Chlorocebus sabaeus NFU1 iron-sulfur cluster scaffold (NFU1)

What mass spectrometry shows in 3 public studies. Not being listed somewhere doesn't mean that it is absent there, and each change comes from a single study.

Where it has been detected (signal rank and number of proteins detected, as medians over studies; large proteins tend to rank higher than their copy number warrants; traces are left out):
  Vero E6 cells	no. 3000 of 6100 (1 study)
  Vero E6 cells (Chlorocebus sabaeus with Severe acute respiratory syndrome coronavirus 2)	no. 3000 of 5300 (2 studies, 2900 to 3200)
  COS-7 cells	no. 4500 of 7900 (1 study)